Ethylmalonyl-CoA decarboxylase 1 (ECHDC1), Chlorocebus sabaeus

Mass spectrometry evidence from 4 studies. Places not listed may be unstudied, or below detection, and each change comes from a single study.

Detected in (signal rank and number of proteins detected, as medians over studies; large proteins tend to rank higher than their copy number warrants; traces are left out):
Vero E6 cells | #1200 of 5100 (2 studies, 670 to 1700)
COS-7 cells | #1700 of 7900 (1 study)
Vero E6 cells (Chlorocebus sabaeus with Severe acute respiratory syndrome coronavirus 2) | #1500 of 4400 (3 studies, 880 to 1800)